**Rattus norvegicus Rspry1, Ring finger and SPRY domain containing 1 [A0A0G2K1G4]**

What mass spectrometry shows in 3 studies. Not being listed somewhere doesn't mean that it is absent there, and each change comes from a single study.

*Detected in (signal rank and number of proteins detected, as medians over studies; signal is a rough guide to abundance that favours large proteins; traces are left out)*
spinal cord — no. 4500 of 7100 (1 study)
INS-1E cells — no. 6700 of 10000 (1 study)

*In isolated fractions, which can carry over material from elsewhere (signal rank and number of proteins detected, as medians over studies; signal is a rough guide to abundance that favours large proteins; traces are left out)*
L6 myoblasts, membranes — no. 1500 of 6200 (1 study)

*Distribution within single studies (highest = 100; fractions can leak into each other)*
fractions of INS-1E cells: nucleus 100, membranes 28, whole 15, cytoplasm 4

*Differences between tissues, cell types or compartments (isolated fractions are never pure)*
nucleus vs total lysate — Rattus norvegicus INS-1E cells — 6.2× higher (n=3)